cycH, Cytochrome c-type biogenesis protein CycH, Pseudomonas aeruginosa

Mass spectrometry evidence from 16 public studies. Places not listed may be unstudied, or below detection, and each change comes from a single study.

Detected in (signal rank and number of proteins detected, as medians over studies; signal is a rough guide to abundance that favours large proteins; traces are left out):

• cultured cells (Pseudomonas aeruginosa with Pseudomonas phage WCHPA-P1)  no. 720 of 3400 (1 study)
• cultured cells  no. 920 of 2800 (13 studies, middle half 640 to 1000)
• cultured cells (Pseudomonas aeruginosa with Pseudomonas phage phiKZ)  no. 1100 of 3000 (2 studies, 680 to 1600)
• intracellular in epithelial cells (Pseudomonas aeruginosa with Homo sapiens)  no. 1800 of 4200 (1 study)

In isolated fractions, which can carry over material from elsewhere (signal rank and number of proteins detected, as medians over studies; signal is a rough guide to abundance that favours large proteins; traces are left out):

• cultured cells, membranes  no. 620 of 3600 (1 study)

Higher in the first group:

• carbenicillin (4 h) vs untreated 4 h control, in Pseudomonas aeruginosa clinical isolate LESB58 grown in cation-adjusted Mueller-Hinton broth: 2x (n=4)